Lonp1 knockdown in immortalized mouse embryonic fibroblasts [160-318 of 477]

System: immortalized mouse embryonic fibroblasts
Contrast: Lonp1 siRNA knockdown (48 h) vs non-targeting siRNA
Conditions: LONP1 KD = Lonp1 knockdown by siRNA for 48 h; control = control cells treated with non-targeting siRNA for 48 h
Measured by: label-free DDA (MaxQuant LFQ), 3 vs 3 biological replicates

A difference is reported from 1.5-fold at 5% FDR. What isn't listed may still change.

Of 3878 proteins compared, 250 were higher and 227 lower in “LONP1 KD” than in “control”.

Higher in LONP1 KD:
symbol	factor	replicates agreeing
Fam83h	1.8-fold	3/3
Pccb	1.8-fold	3/3
Mrps25	1.8-fold	3/3
Suclg2	1.8-fold	3/3
Cltb	1.8-fold	3/3
Mrpl38	1.8-fold	3/3
Klc2	1.8-fold	3/3
Mrpl3	1.8-fold	3/3
Gigyf1	1.8-fold	3/3
Rab11fip5	1.8-fold	3/3
Mrps2	1.7-fold	3/3
Aldh2	1.7-fold	3/3
Atp5f1b	1.7-fold	3/3
Dap3	1.7-fold	3/3
Mrps28	1.7-fold	3/3
Ift22	1.7-fold	3/3
rp9	1.7-fold	3/3
Mrps9	1.7-fold	3/3
Pnpt1	1.7-fold	3/3
Mrpl4	1.7-fold	3/3
Fosl1	1.7-fold	3/3
Tuba4a	1.7-fold	3/3
Ogdh	1.7-fold	3/3
Acadl	1.7-fold	3/3
Ivd	1.7-fold	3/3
Sod2	1.7-fold	3/3
Me2	1.6-fold	3/3
Sod1	1.6-fold	3/3
Gclm	1.6-fold	3/3
Ak1	1.6-fold	3/3
Uchl1	1.6-fold	3/3
Noct	1.6-fold	3/3
Gng5	1.6-fold	3/3
Gfm1	1.6-fold	3/3
Mrps21	1.6-fold	3/3
Sdha	1.6-fold	3/3
Isyna1	1.6-fold	3/3
Dus3l	1.6-fold	3/3
Acsf2	1.6-fold	3/3

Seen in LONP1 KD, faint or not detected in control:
symbol	replicates detected
Shc1	3/3
Acot2	3/3
Coq7	3/3
Dhrs4	3/3
Ptp4a2	3/3
Ndufaf1	3/3
Brd8	3/3
Pias4	3/3
Mcm3ap	3/3
Kin	3/3
Nbn	3/3
Fntb	3/3
Llgl2	3/3
Cryzl1	3/3
Mrpl58	3/3
Mrpl18	3/3
Eml3	3/3
Mccc2	3/3
Nuf2	3/3
Pnpo	3/3
Appbp2	3/3
Trmt10c	3/3
Echdc1	3/3
Rab31	3/3
Slc12a7	3/3
Tst	3/3
Numb	3/3
Ergic3	3/3
Rexo2	3/3
Ech1	3/3
Osbpl3	3/3
Pik3c3	3/3
Tamm41	3/3
Gabpb1	3/3
Med29	3/3
Arl2bp	3/3
Smyd3	3/3
Timm17a	3/3
Klhdc2	3/3
Pitpnm1	3/3

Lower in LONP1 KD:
symbol	factor	replicates agreeing
Ncam1	1.8-fold	3/3
Ipo7	1.8-fold	3/3
Bin1	1.8-fold	3/3
Arpc1a	1.8-fold	2/2
Ergic1	1.8-fold	3/3
Egfr	1.8-fold	3/3
Nedd4	1.8-fold	3/3
Ube3a	1.7-fold	3/3
Hspg2	1.7-fold	3/3
Pola1	1.7-fold	3/3
Ckb	1.7-fold	3/3
Ugp2	1.7-fold	3/3
Slc30a7	1.7-fold	3/3
Sh3bgrl	1.7-fold	3/3
Rcn1	1.7-fold	3/3
Fkbp7	1.7-fold	3/3
Mfge8	1.7-fold	3/3
Plod2	1.6-fold	3/3
Ikbip	1.6-fold	3/3
Dclk1	1.6-fold	3/3
Npm3	1.6-fold	3/3
Fam114a1	1.6-fold	3/3
Spats2	1.6-fold	3/3
Parva	1.6-fold	3/3
P4ha1	1.6-fold	3/3
Nufip2	1.6-fold	3/3
Cdk2	1.6-fold	3/3
Hmgcs1	1.6-fold	3/3
Fhl1	1.6-fold	3/3
Anxa3	1.6-fold	3/3
Smyd2	1.6-fold	3/3
Stat1	1.6-fold	3/3
Adsl	1.6-fold	3/3
Ddah2	1.6-fold	3/3
Kpna1	1.6-fold	3/3
Glipr2	1.6-fold	3/3
Rpl22l1	1.6-fold	3/3
Pgm3	1.6-fold	3/3
Chtop	1.6-fold	3/3
Pcyox1l	1.6-fold	3/3

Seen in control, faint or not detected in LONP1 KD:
gene	replicates detected
Loxl2	3/3
Cdkn2b	3/3
Serpine1	3/3
Arhgef10	3/3
Notch2	3/3
Tulp3	3/3
Pycr1	3/3
Tmem176b	3/3
Ccn2	3/3
Pgpep1	3/3
Tsr2	3/3
Otulin	3/3
Gmppa	3/3
Edem3	3/3
Gcfc2	3/3
Gnb4	3/3
Trim33	3/3
Parp2	3/3
Ralgapb	3/3
Zmym2	3/3
Vps37b	3/3
Cst3	3/3
Atp7a	3/3
Prkacb	3/3
Mrpl53	3/3
Sdf4	3/3
Fbxw8	3/3
Diablo	3/3
Tmem106b	3/3
Rps19bp1	3/3
Uprt	3/3
Ado	3/3
Tax1bp1	3/3
Commd5	3/3
Gsdmd	3/3
Ube4a	3/3
Selenof	3/3
Pard3	3/3
Sc5d	3/3
Mrps18c	3/3